**rplT Large ribosomal subunit protein bL20, Francisella tularensis**

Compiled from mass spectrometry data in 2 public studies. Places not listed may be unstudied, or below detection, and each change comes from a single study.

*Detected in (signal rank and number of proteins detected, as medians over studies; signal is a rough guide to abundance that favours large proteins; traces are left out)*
* cultured cells	rank 110 of 1300 (1 study)

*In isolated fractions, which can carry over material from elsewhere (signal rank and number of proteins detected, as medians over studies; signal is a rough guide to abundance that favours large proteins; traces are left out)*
* cultured cells, membranes	rank 70 of 1100 (1 study)

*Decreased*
* membrane-enriched fraction of Francisella tularensis subsp. novicida U112 cultures | lpxD1 null mutant vs wild type, both at 21 °C | 1.9x (n=3)